PDLIM5 (PDZ and LIM domain 5) in Equus caballus [A0A5F5PHG7]

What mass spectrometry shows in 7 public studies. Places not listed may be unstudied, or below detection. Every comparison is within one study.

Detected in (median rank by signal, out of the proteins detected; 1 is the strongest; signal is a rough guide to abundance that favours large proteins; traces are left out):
myofibroblasts — rank 130 of 3200 (1 study)
right ventricle — rank 240 of 4600 (1 study)
left ventricle — rank 290 of 3600 (2 studies, 240 to 340)
right atrium — rank 360 of 3900 (2 studies, 240 to 470)
left atrium — rank 350 of 3100 (3 studies, 160 to 480)
common digital extensor tendon — rank 660 of 3800 (1 study)
superficial digital flexor tendon — rank 810 of 4600 (1 study)
deep digital flexor tendon — rank 830 of 3900 (1 study)
articular cartilage — rank 1200 of 3000 (1 study)
endometrium — rank 1100 of 2000 (1 study)